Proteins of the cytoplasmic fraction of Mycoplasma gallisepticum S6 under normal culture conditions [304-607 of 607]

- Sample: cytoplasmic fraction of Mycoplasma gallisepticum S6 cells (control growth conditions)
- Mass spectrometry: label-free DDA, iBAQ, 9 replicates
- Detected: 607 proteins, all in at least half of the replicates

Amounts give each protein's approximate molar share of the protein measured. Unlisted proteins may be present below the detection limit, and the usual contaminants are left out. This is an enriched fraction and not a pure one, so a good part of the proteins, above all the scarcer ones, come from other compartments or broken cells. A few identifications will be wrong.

- GCW_03015 Uncharacterized protein [A0A0F6CL21]	440 ppm
- gatC Aspartyl/glutamyl-tRNA amidotransferase subunitC [A0A0F6CL92]	440 ppm
- ftsZ Cell division protein FtsZ [A0A0F6CKQ1]	430 ppm
- GCW_01085 Uncharacterized protein [A0A0F6CK77]	430 ppm
- GCW_01960 VlhA.1.01 variable lipoprotein family protein [A0A0F6CKK7]	420 ppm
- GCW_01385 Uncharacterized protein [A0A0F6CKB9]	420 ppm
- der GTPase Der [A0A0F6CK51]	420 ppm
- GCW_01470 Transmembrane protein [A0A0F6CLM0]	410 ppm
- gapA Adhesin [A0A0F6CK69]	410 ppm
- plsX Phosphate acyltransferase [A0A0F6CKY5]	410 ppm
- asnC Asparagine--tRNA ligase [A0A0F6CKC1]	400 ppm
- csdB Cysteine desulfurase [A0A0F6CKE9]	400 ppm
- rpsR 30S ribosomal protein S18 [A0A0F6CL97]	400 ppm
- GCW_00510 Heavy metal transporter CzcA [A0A0F6CJZ5]	390 ppm
- obgE GTPase Obg [A0A0F6CM08]	390 ppm
- GCW_04035 Uncharacterized protein [A0A0F6CLJ0]	380 ppm
- GCW_02075 Ribosomal processing cysteine protease Prp [A0A0F6CKM5]	380 ppm
- ispD 2-C-methyl-D-erythritol 4-phosphatecytidylyltransferase [A0A0F6CKC4]	370 ppm
- GCW_00500 Protease [A0A0F6CJZ4]	370 ppm
- GCW_02000 1-deoxy-D-xylulose-5-phosphate synthase [A0A0F6CKL4]	370 ppm
- rnj Ribonuclease J [A0A0F6CJS6]	370 ppm
- scpB Segregation and condensation protein B [A0A0F6CLZ1]	370 ppm
- uvrD DNA helicase [A0A0F6CLZ0]	370 ppm
- ptsG_2 PTS sugar transporter subunit IIA [A0A0F6CL34]	360 ppm
- exo 5-3 exonuclease [A0A0F6CKB5]	360 ppm
- GCW_02165 Uncharacterized protein [A0A0F6CKN8]	360 ppm
- GCW_01170 VlhA.3.08 variable lipoprotein family protein [A0A0F6CK88]	360 ppm
- GCW_02800 Dihydroxyacetone kinase, DAK2 domain fusion protein YloV [A0A0F6CKY6]	350 ppm
- lepA Elongation factor 4 [A0A0F6CL42]	350 ppm
- scpA Bifunctional protein dihydrofolate reductase (DHFR) and ScpA/B segregation and condensation protein [A0A0F6CLZ2]	350 ppm
- GCW_01430 Sugar ABC transporter ATP-binding protein [A0A0F6CKC7]	340 ppm
- GCW_03965 Putative peptidase (DUF31) [A0A0F6CLI0]	330 ppm
- GCW_02430 VlhA.1.05 variable lipoprotein family protein [A0A0F6CKS4]	330 ppm
- GCW_01450 Lipoprotein [A0A0F6CKD0]	330 ppm
- rpoB DNA-directed RNA polymerase subunit beta [A0A0F6CK97]	330 ppm
- rplW 50S ribosomal protein L23 [A0A0F6CJV6]	330 ppm
- GCW_92659 Methionine adenosyltransferase [A0A0F6CM10]	320 ppm
- plsC 1-acyl-sn-glycerol-3-phosphate acyltransferase [A0A0F6CKQ5]	320 ppm
- GCW_01420 IgG-blocking protein M [A0A0F6CKC6]	320 ppm
- GCW_01550 Polymerase/histidinol phosphatase N-terminal domain-containing protein [A0A0F6CKE1]	320 ppm
- rluA_1 Pseudouridine synthase [A0A0F6CK93]	310 ppm
- GCW_00555 Aromatic cluster surface protein [A0A0F6CK00]	310 ppm
- tktA_1 Transketolase [A0A0F6CJT5]	300 ppm
- GCW_01980 Mutator family transposase [A0A0F6CKL0]	300 ppm
- GCW_00450 mRNA degradation ribonucleases J1/J2 [A0A0F6CJY4]	300 ppm
- dut Deoxyuridine 5-triphosphatenucleotidohydrolase [A0A0F6CK91]	300 ppm
- GCW_01545 Uncharacterized protein [A0A0F6CKE0]	300 ppm
- GCW_00790 Translation factor/ribosome maturation factor [A0A0F6CK34]	300 ppm
- GCW_02505 Uncharacterized protein [A0A0F6CKT4]	290 ppm
- GCW_02685 Uncharacterized protein [A0A0F6CKW4]	290 ppm
- thiI Probable tRNA sulfurtransferase [A0A0F6CKZ1]	290 ppm
- GCW_03210 DNA polymerase III subunit delta [A0A0F6CL53]	280 ppm
- GCW_03685 DUF31 domain-containing protein [A0A0F6CLD9]	280 ppm
- GCW_02350 XRE family transcriptional regulator [A0A0F6CKR7]	280 ppm
- topA DNA topoisomerase 1 [A0A0F6CLB7]	280 ppm
- cpsG Phosphohexomutase/phosphomannomutase [A0A0F6CL69]	270 ppm
- atpG ATP synthase gamma chain [A0A0F6CKH4]	270 ppm
- spoU rRNA methyltransferase [A0A0F6CKY9]	270 ppm
- secE Preprotein translocase subunit SecE [A0A0F6CLD0]	270 ppm
- GCW_00710 DUF2779 domain-containing protein [A0A0F6CK24]	260 ppm
- rnhC Ribonuclease [A0A0F6CLZ3]	260 ppm
- GCW_03240 Glycosyl transferase [A0A0F6CL59]	260 ppm
- dnaE DNA-directed DNA polymerase [A0A0F6CKB4]	250 ppm
- rplQ 50S ribosomal protein L17 [A0A0F6CLB0]	250 ppm
- GCW_02780 Deoxyguanosine kinase [A0A0F6CKY3]	250 ppm
- yqeH Ribosome biogenesis GTPase YqeH [A0A0F6CKR2]	250 ppm
- GCW_03860 Uncharacterized protein [A0A0F6CLG7]	240 ppm
- GCW_02365 Type I restriction enzyme endonuclease subunit [A0A0F6CKS0]	240 ppm
- GCW_03750 Uncharacterized protein [A0A0F6CLF1]	230 ppm
- GCW_00685 Peptidase U32 [A0A0F6CK19]	230 ppm
- GCW_02805 Uncharacterized protein [A0A0F6CKY7]	230 ppm, detected in 8 of 9
- atpC ATP synthase epsilon chain [A0A0F6CKH6]	230 ppm
- miaA tRNA dimethylallyltransferase [A0A0F6CK59]	230 ppm
- GCW_02290 Uncharacterized protein [A0A0F6CKQ8]	230 ppm
- cysP Peptidase C1, IgG cleavage protease [A0A0F6CKG2]	230 ppm
- dppD Peptide ABC transporter ATP-binding protein [A0A0F6CL03]	230 ppm
- GCW_03605 MFS transporter [A0A0F6CLC5]	220 ppm
- GCW_01790 Amino acid permease [A0A0F6CKI1]	220 ppm
- GCW_02390 VlhA.1.01 variable lipoprotein family protein [A0A0F6CKS1]	210 ppm
- nusB Transcription termination factor NusB [A0A0F6CKZ9]	200 ppm
- GCW_03370 VlhA.3.06 variable lipoprotein family protein [A0A0F6CL81]	200 ppm
- GCW_03660 ATP synthase gamma chain [A0A0F6CLD4]	200 ppm
- GCW_03805 ATPase AAA [A0A0F6CLF9]	200 ppm
- secY Protein translocase subunit SecY [A0A0F6CJX3]	200 ppm
- potC Spermidine/putrescine ABC transporter permease [A0A0F6CKW1]	200 ppm
- GCW_02540 Xaa-Pro aminopeptidase [A0A0F6CKU1]	200 ppm, detected in 8 of 9
- dnaJ_7 Molecular chaperone DnaJ [A0A0F6CLJ7]	200 ppm
- GCW_00690 Peptidase U32 [A0A0F6CK20]	200 ppm
- holB DNA polymerase III subunit delta [A0A0F6CLJ2]	190 ppm
- GCW_01490 ABC transporter permease, FtsX superfamily [A0A0F6CKD2]	190 ppm
- ksgA Ribosomal RNA small subunit methyltransferase A [A0A0F6CJR9]	190 ppm
- hatA High affinity transport system protein [A0A0F6CKA2]	190 ppm
- GCW_01705 DUF31 domain-containing protein [A0A0F6CKG7]	190 ppm
- GCW_00800 Uncharacterized protein [A0A0F6CLL2]	190 ppm
- GCW_01930 VlhA.1.01 variable lipoprotein family protein [A0A0F6CKK5]	190 ppm
- truB tRNA pseudouridine(55) synthase [A0A0F6CK14]	180 ppm
- GCW_02490 Phospholipid-binding protein [A0A0F6CKT1]	180 ppm
- GCW_00110 ABC transporter permease [A0A0F6CJS7]	180 ppm
- hemK Peptide chain release factor N(5)-glutamine methyltransferase [A0A0F6CK33]	180 ppm
- hlp3 Cytadherence high molecular weight protein 3 [A0A0F6CK66]	180 ppm
- GCW_00545 ABC transporter [A0A0F6CJZ8]	180 ppm
- GCW_03070 DUF31 domain-containing protein [A0A0F6CL28]	180 ppm
- vlhA.2.02 VlhA.2.02 variable lipoprotein family protein [A0A0F6CLP7]	180 ppm
- prsA Ribose-phosphate pyrophosphokinase [A0A0F6CL62]	180 ppm
- pth Peptidyl-tRNA hydrolase [A0A0F6CLE7]	170 ppm
- GCW_01755 Phosphatidylglycerol lysyltransferase C-terminal domain-containing protein [A0A0F6CKH7]	170 ppm
- GCW_04005 Metal-dependent phosphohydrolase [A0A0F6CLI5]	170 ppm
- mscL Large conductance mechanosensitive channel protein MscL [A0A0F6CL32]	160 ppm
- nfo Probable endonuclease 4 [A0A0F6CKM7]	160 ppm
- GCW_03885 M-domain IgG blocking protein [A0A0F6CLH0]	160 ppm
- GCW_02015 Proline dipeptidase [A0A0F6CKL7]	160 ppm, detected in 8 of 9
- GCW_00855 Multidrug and toxic compound extrusion family protein [A0A0F6CK46]	160 ppm
- rny Ribonuclease Y [A0A0F6CKW5]	150 ppm
- ybeY Endoribonuclease YbeY [A0A0F6CKP8]	150 ppm
- uvrA UvrABC system protein A [A0A0F6CJY8]	150 ppm
- era GTPase Era [A0A0F6CKP7]	150 ppm
- GCW_03620 AAA_31 domain-containing protein [A0A0F6CLC7]	150 ppm
- recR Recombination protein RecR [A0A0F6CL83]	150 ppm
- GCW_02865 Membrane protein DUF1673 [A0A0F6CKZ6]	150 ppm
- dps DNA-binding ferritin-like protein [A0A0F6CK83]	150 ppm, detected in 8 of 9
- GCW_91852 Uncharacterized protein [A0A0F6CLX7]	140 ppm
- parA Chromosome partitioning protein ParA [A0A0F6CJR4]	140 ppm
- GCW_93852 Uncharacterized protein [A0A0F6CM38]	140 ppm
- lig DNA ligase [A0A0F6CLH5]	140 ppm
- GCW_00720 Uncharacterized protein [A0A0F6CK26]	140 ppm
- GCW_03135 Cytadherence high molecular weight protein 1 [A0A0F6CL40]	140 ppm
- GCW_00565 Aromatic cluster surface protein [A0A0F6CK01]	130 ppm
- lgt Phosphatidylglycerol--prolipoprotein diacylglyceryl transferase [A0A0F6CLI8]	130 ppm
- GCW_01560 CrmB, ArsD family putative transcriptional regulator [A0A0F6CKE3]	130 ppm
- disA Diadenylate cyclase [A0A0F6CKV2]	130 ppm
- GCW_02835 N-acetyltransferase domain-containing protein [A0A0F6CKZ3]	130 ppm
- ugpE ABC transporter permease [A0A0F6CJU1]	130 ppm
- glpO Glycerol-3-phosphate dehydrogenase [A0A0F6CJS3]	130 ppm
- smpB SsrA-binding protein [A0A0F6CKT9]	130 ppm
- cdd Cytidine deaminase [A0A0F6CL70]	120 ppm, detected in 7 of 9
- GCW_01095 Uncharacterized protein [A0A0F6CK79]	120 ppm
- ylxM UPF0122 protein GCW_01005 [A0A0F6CK61]	120 ppm
- GCW_02515 Transmembrane protein [A0A0F6CKT6]	120 ppm
- GCW_91756 Uncharacterized protein [A0A0F6CLX5]	120 ppm
- GCW_01025 Uncharacterized protein [A0A0F6CK65]	120 ppm
- dnaA Chromosomal replication initiator protein DnaA [A0A0F6CJR5]	120 ppm
- mutM Formamidopyrimidine-DNA glycosylase [A0A0F6CKB6]	120 ppm
- rarA Recombination AAA ATPase RarA [A0A0F6CL17]	110 ppm
- GCW_02110 ABC transporter permease [A0A0F6CKN1]	110 ppm
- hsdR Type I restriction enzyme endonuclease subunit [A0A0F6CLG2]	110 ppm
- GCW_00115 ABC transporter ATP-binding protein [A0A0F6CJS8]	110 ppm
- GCW_03320 ABC transporter permease [A0A0F6CL74]	110 ppm
- GCW_02820 Exopolyphosphatase-related protein [A0A0F6CKZ0]	110 ppm
- GCW_01795 Uncharacterized protein [A0A0F6CKI2]	110 ppm
- GCW_02855 RNA helicase [A0A0F6CKZ4]	110 ppm
- GCW_02170 Nitrogen fixation protein [A0A0F6CKN9]	110 ppm
- smtA S-adenosylmethionine-dependent methyltransferases (SAM or AdoMet-MTase), class I [A0A0F6CLU6]	110 ppm
- rnc Ribonuclease 3 [A0A0F6CM11]	110 ppm
- GCW_01475 Uncharacterized protein [A0A0F6CLM1]	100 ppm
- GCW_02700 Mutator family transposase [A0A0F6CKW7]	100 ppm
- GCW_00650 Uncharacterized protein [A0A0F6CK13]	100 ppm, detected in 6 of 9
- GCW_01175 VlhA.1.01 variable lipoprotein family protein [A0A0F6CK89]	100 ppm
- polC DNA polymerase III PolC-type [A0A0F6CLT3]	100 ppm
- rsmI 16S rRNA (Cytidine-2-O-)-methyltransferase RsmI [A0A0F6CL18]	100 ppm
- gidB Ribosomal RNA small subunit methyltransferase G [A0A0F6CLQ5]	100 ppm
- GCW_91202 Mycoplasma lipoprotein C-terminal domain-containing protein [A0A0F6CLW2]	99 ppm
- GCW_03980 M-domain IgG blocking protein [A0A0F6CLI1]	98 ppm
- gyrA DNA gyrase subunit A [A0A0F6CLJ5]	97 ppm
- dnaX DNA polymerase III subunit gamma/tau [A0A0F6CL85]	95 ppm
- GCW_01415 Uncharacterized protein [A0A0F6CKC5]	93 ppm
- GCW_01100 Uncharacterized protein [A0A0F6CK80]	93 ppm
- manA Mannose-6-phosphate isomerase [A0A0F6CLF0]	93 ppm
- dnaJ Molecular chaperone DnaJ [A0A0F6CJX9]	91 ppm
- GCW_02300 AAA ATPase containing von Willebrand factor type A (VWA) domain [A0A0F6CKR0]	91 ppm
- rpoD RNA polymerase sigma factor SigA [A0A0F6CKP3]	91 ppm
- GCW_02140 5-formyltetrahydrofolate cyclo-ligase [A0A0F6CKN4]	90 ppm
- ugpA ABC transporter permease [A0A0F6CJU0]	89 ppm, detected in 7 of 9
- GCW_03740 Uncharacterized protein [A0A0F6CLQ6]	87 ppm, detected in 5 of 9
- recA Protein RecA [A0A0F6CKW6]	87 ppm
- GCW_03865 DUF308 domain-containing protein [A0A0F6CLG8]	86 ppm
- GCW_00595 Serine protease [A0A0F6CK06]	85 ppm
- sufB Fe-S cluster assembly protein SufB [A0A0F6CKF1]	85 ppm, detected in 8 of 9
- GCW_03330 Sugar ABC transporter ATP-binding protein [A0A0F6CL76]	84 ppm
- yidC Preprotein translocase subunit YidC [A0A0F6CJR8]	83 ppm
- GCW_03935 Helicase SNF2 [A0A0F6CLH7]	82 ppm
- GCW_03325 ABC transporter permease [A0A0F6CL75]	81 ppm
- GCW_03095 Amino acid permease [A0A0F6CL33]	80 ppm, detected in 7 of 9
- GCW_02370 Phage abortive infection protein [A0A0F6CLN9]	79 ppm
- GCW_00960 Peptidase S8 [A0A0F6CK55]	77 ppm
- GCW_02650 Uncharacterized protein [A0A0F6CKV8]	77 ppm
- ftsK Cell division protein FtsK [A0A0F6CJY5]	77 ppm
- GCW_01500 Elongation factor G [A0A0F6CLM2]	75 ppm, detected in 6 of 9
- GCW_00900 Uncharacterized protein [A0A0F6CK53]	75 ppm
- rnmV Ribonuclease M5 [A0A0F6CL61]	74 ppm, detected in 8 of 9
- GCW_02355 Site-specific DNA-methyltransferase (adenine-specific) [A0A0F6CKR8]	74 ppm
- dxr 1-deoxy-D-xylulose 5-phosphate reductoisomerase [A0A0F6CJZ3]	74 ppm, detected in 7 of 9
- GCW_02885 The alpha-D-phosphohexomutase superfamily protein [A0A0F6CL00]	72 ppm, detected in 5 of 9
- hatB High affinity ABC transporter ATPase HatB [A0A0F6CKA3]	72 ppm
- potB Spermidine/putrescine ABC transporter permease [A0A0F6CKW2]	71 ppm
- ruvB Holliday junction ATP-dependent DNA helicase RuvB [A0A0F6CL87]	71 ppm
- GCW_00520 Membrane protein [A0A0F6CJZ6]	70 ppm
- GCW_02570 Uncharacterized protein [A0A0F6CKU5]	70 ppm, detected in 7 of 9
- GCW_01580 Metal-dependent hydrolase [A0A0F6CKE6]	69 ppm
- GCW_02340 Uncharacterized protein [A0A0F6CKR6]	68 ppm
- GCW_01895 Esterase [A0A0F6CKK0]	68 ppm
- GCW_03155 DUF1600 domain-containing protein [A0A0F6CL44]	68 ppm
- GCW_03585 Non-specific serine/threonine protein kinase [A0A0F6CLC1]	66 ppm
- GCW_03625 Uncharacterized protein [A0A0F6CLC8]	65 ppm
- GCW_03780 rRNA methyltransferase [A0A0F6CLF6]	64 ppm
- GCW_01525 Bifunctional protein: major facilitator superfamily transporter and SAM-dependent methyltransferase [A0A0F6CKD6]	62 ppm
- ribF tRNA-specific 2-thiouridylase MnmA [A0A0F6CK15]	62 ppm
- GCW_03150 DUF1600 domain-containing protein [A0A0F6CL43]	61 ppm, detected in 7 of 9
- nadD Probable nicotinate-nucleotide adenylyltransferase [A0A0F6CKR1]	61 ppm
- pgsA CDP-diacylglycerol-glycerol-3-phosphate3-phosphatidyltransferase [A0A0F6CKC2]	61 ppm, detected in 8 of 9
- GCW_00145 Dihydroxyacetone kinase [A0A0F6CJT2]	60 ppm, detected in 8 of 9
- GCW_02360 Type I restriction endonuclease subunit S [A0A0F6CKR9]	60 ppm
- ftsA Protein homologous to ftsA of Fusobacterium mortiferum [A0A0F6CKQ2]	58 ppm, detected in 8 of 9
- GCW_02875 ER membrane protein SH3, eukaryotic protein [A0A0F6CKZ8]	58 ppm
- GCW_01260 Uncharacterized protein [A0A0F6CKA1]	58 ppm
- GCW_03480 Esterase [A0A0F6CLQ4]	57 ppm
- arcA_2 Arginine deiminase [A0A0F6CKU3]	57 ppm
- GCW_01480 Uncharacterized protein [A0A0F6CKD1]	57 ppm
- spoT Guanosine polyphosphate pyrophosphohydrolase [A0A0F6CK75]	55 ppm
- GCW_02115 ABC transporter ATP-binding protein [A0A0F6CKN2]	55 ppm
- GCW_01015 Single-stranded DNA-binding protein [A0A0F6CK63]	52 ppm, detected in 7 of 9
- GCW_90068 Glycerol kinase [A0A0F6CLS3]	50 ppm, detected in 6 of 9
- dnaJ_4 Molecular chaperone DnaJ [A0A0F6CKF2]	49 ppm
- fur Inorganic ion uptake regulation protein, transcription factor [A0A0F6CLN2]	47 ppm
- GCW_01435 Sugar ABC transporter permease [A0A0F6CKC8]	47 ppm, detected in 6 of 9
- GCW_01295 Uncharacterized protein [A0A0F6CKA6]	47 ppm, detected in 8 of 9
- GCW_03645 Mutator family transposase [A0A0F6CLD2]	46 ppm, detected in 8 of 9
- GCW_92794 N-acetylmuramoyl-L-alanine amidase [A0A0F6CM12]	45 ppm
- GCW_03400 Uncharacterized protein [A0A0F6CL86]	43 ppm
- crmB Cytadherence protein B [A0A0F6CK71]	43 ppm
- rpmI 50S ribosomal protein L35 [A0A0F6CKL9]	42 ppm
- rsgA Small ribosomal subunit biogenesis GTPase RsgA [A0A0F6CLC0]	42 ppm
- GCW_00965 Membrane protein [A0A0F6CK56]	42 ppm
- lspA Lipoprotein signal peptidase [A0A0F6CK94]	41 ppm, detected in 7 of 9
- plsY Glycerol-3-phosphate acyltransferase [A0A0F6CKP0]	41 ppm, detected in 6 of 9
- GCW_01250 Uncharacterized protein [A0A0F6CK99]	41 ppm
- GCW_03505 DUF2179 domain-containing protein [A0A0F6CLA6]	41 ppm
- hrcA Heat-inducible transcription repressor HrcA [A0A0F6CKL5]	40 ppm, detected in 8 of 9
- mraW Ribosomal RNA small subunit methyltransferase H [A0A0F6CKQ3]	39 ppm
- parE DNA topoisomerase 4 subunit B [A0A0F6CKR4]	39 ppm
- GCW_91851 Uncharacterized protein [A0A0F6CLX6]	38 ppm
- GCW_01555 HAD family hydrolase [A0A0F6CKE2]	37 ppm, detected in 6 of 9
- whiA Probable cell division protein WhiA [A0A0F6CKV5]	37 ppm
- truA tRNA pseudouridine synthase A [A0A0F6CL63]	36 ppm
- GCW_02160 Uncharacterized protein [A0A0F6CKN7]	36 ppm
- GCW_00600 Membrane protein [A0A0F6CK07]	36 ppm
- GCW_90995 Heme chaperone HemW [A0A0F6CLV5]	35 ppm, detected in 8 of 9
- mtn 5-methylthioadenosine nucleosidase [A0A0F6CLN8]	35 ppm, detected in 6 of 9
- GCW_00150 Putative conserved protein, contains RING Zn-finger domain [A0A0F6CJT3]	33 ppm
- GCW_01330 MATE efflux family protein [A0A0F6CKB1]	33 ppm, detected in 8 of 9
- GCW_02095 DUF3196 domain-containing protein [A0A0F6CKM8]	33 ppm, detected in 7 of 9
- GCW_02060 ABC transporter ATP-binding protein [A0A0F6CKM2]	32 ppm
- pepC_1 Aminopeptidase [A0A0F6CKT7]	32 ppm
- ach1 Acetyl-CoA hydrolase [A0A0F6CK16]	32 ppm, detected in 8 of 9
- GCW_03345 VlhA.1.06 variable lipoprotein family protein [A0A0F6CL78]	32 ppm
- parC DNA topoisomerase (ATP-hydrolyzing) [A0A0F6CKR3]	32 ppm
- ispG 4-hydroxy-3-methylbut-2-en-1-yl diphosphate synthase (flavodoxin) [A0A0F6CKG5]	32 ppm
- GCW_03845 Uncharacterized protein [A0A0F6CLG5]	30 ppm
- rluA_2 Pseudouridine synthase [A0A0F6CKY8]	30 ppm
- GCW_01520 M42 glutamyl-aminopeptidase family protein [A0A0F6CKD5]	30 ppm
- GCW_01850 Uncharacterized protein [A0A0F6CKJ2]	30 ppm, detected in 6 of 9
- crmC Cytadherence protein C [A0A0F6CK72]	29 ppm
- atpB ATP synthase subunit a [A0A0F6CKG9]	29 ppm, detected in 6 of 9
- GCW_03085 Ion channel protein [A0A0F6CL31]	29 ppm, detected in 7 of 9
- GCW_00270 Uncharacterized protein [A0A0F6CJV2]	29 ppm, detected in 6 of 9
- uvrC UvrABC system protein C [A0A0F6CKL6]	28 ppm
- trkG Cation transporter [A0A0F6CKY0]	28 ppm, detected in 8 of 9
- GCW_03800 Peptidase S8 [A0A0F6CLF8]	26 ppm
- fruA PTS fructose transporter subunit IIABC [A0A0F6CLE9]	25 ppm
- rbgA Ribosome biogenesis GTPase A [A0A0F6CLA5]	25 ppm, detected in 7 of 9
- GCW_02535 Uncharacterized protein [A0A0F6CKU0]	24 ppm, detected in 6 of 9
- GCW_01890 ATP synthase B/B CF(0) [A0A0F6CKJ9]	23 ppm, detected in 8 of 9
- umuC DNA polymerase IV [A0A0F6CL60]	22 ppm, detected in 8 of 9
- GCW_00590 Membrane protein [A0A0F6CK05]	21 ppm
- GCW_03850 Uncharacterized protein [A0A0F6CLG6]	21 ppm
- GCW_00465 DNA polymerase III PolC domain protein [A0A0F6CJY7]	20 ppm
- GCW_02770 CBS domain and DUF21 protein [A0A0F6CKY1]	20 ppm
- GCW_03985 Procyclic acidic repetitive protein, M-domain IgG blocking protein [A0A0F6CLI2]	19 ppm
- mnuA Nuclease [A0A0F6CJS1]	19 ppm
- mraZ Transcriptional regulator MraZ [A0A0F6CKQ4]	18 ppm, detected in 5 of 9
- GCW_02440 VlhA.1.01 variable lipoprotein family protein [A0A0F6CKS5]	18 ppm
- glpF Glycerol transporter [A0A0F6CJS2]	18 ppm, detected in 5 of 9
- GCW_01845 Cytadherence-associated protein [A0A0F6CKJ1]	18 ppm
- GCW_01255 Uncharacterized protein [A0A0F6CKA0]	17 ppm
- GCW_00525 Peptidase S8 [A0A0F6CJZ7]	17 ppm
- hlp2 Cytadherence high molecular weight protein 2 [A0A0F6CKJ0]	16 ppm
- GCW_01150 VlhA.1.06 variable lipoprotein family protein [A0A0F6CK85]	16 ppm
- GCW_00585 Serine protease [A0A0F6CK04]	15 ppm
- GCW_03945 Procyclic acidic repetitive protein (PARP), M-domain IgG blocking protein [A0A0F6CLH9]	14 ppm, detected in 7 of 9
- GCW_03415 Septation ring formation regulator [A0A0F6CL89]	14 ppm
- pstA Phosphate transport system permease protein PstA [A0A0F6CJU5]	12 ppm, detected in 6 of 9
- GCW_03200 ECF transporter S component [A0A0F6CL51]	11 ppm, detected in 6 of 9
- GCW_02455 VlhA.1.01 variable lipoprotein family protein [A0A0F6CKS6]	10 ppm, detected in 6 of 9
- GCW_03185 Sialidase [A0A0F6CL49]	9.1 ppm
- recO Recombinase [A0A0F6CKP6]	8.4 ppm, detected in 6 of 9
- GCW_03130 Uncharacterized protein [A0A0F6CL39]	7.5 ppm, detected in 6 of 9
- GCW_01970 VlhA.5.02 variable lipoprotein family protein [A0A0F6CKK8]	7.4 ppm, detected in 7 of 9
- GCW_01350 Membrane protein [A0A0F6CKB2]	7 ppm, detected in 8 of 9
- dnaJ_5 Molecular chaperone DnaJ [A0A0F6CKF4]	6.5 ppm
- hsdS_1 Restriction endonuclease subunit S [A0A0F6CLG0]	5.7 ppm, detected in 5 of 9
- GCW_03990 M-domain IgG blocking protein [A0A0F6CLI3]	5 ppm, detected in 8 of 9
- rpsQ 30S ribosomal protein S17 [A0A0F6CJW3]	4.9 ppm
- GCW_03140 Major facilitator superfamily permease [A0A0F6CL41]	3.2 ppm, detected in 5 of 9
- GCW_02065 Multidrug ABC transporter permease [A0A0F6CKM3]	1.8 ppm, detected in 7 of 9
- GCW_02150 RDD family protein [A0A0F6CKN5]	0.5 ppm, detected in 6 of 9